Mettl2b – Methyltransferase-like protein, Rattus norvegicus

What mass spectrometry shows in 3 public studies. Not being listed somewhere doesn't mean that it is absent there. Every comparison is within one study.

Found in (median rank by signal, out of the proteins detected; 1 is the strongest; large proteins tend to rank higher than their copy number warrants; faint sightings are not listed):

- heart primordium — rank 3100 of 7200 (1 study)
- primitive heart tube — rank 3500 of 7100 (1 study)

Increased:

- membrane-enriched fraction of rat L6 myoblast cell line differentiated into myotubes | 7-day myotubes vs undifferentiated myoblasts | 1.9x (n=3)
- neonatal rat ventricular myocytes in culture | Tbx18 transduction vs GFP transduction | 1.5x (n=5)